**DG O-31:2**

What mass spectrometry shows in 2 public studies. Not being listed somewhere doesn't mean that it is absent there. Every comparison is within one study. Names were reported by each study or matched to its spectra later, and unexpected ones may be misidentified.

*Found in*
skeletal muscle (Danio rerio) [1 study]
frontal cortex (Homo sapiens) [1 study]

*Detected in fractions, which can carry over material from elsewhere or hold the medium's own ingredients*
frontal cortex, extracellular vesicles (Homo sapiens) [1 study]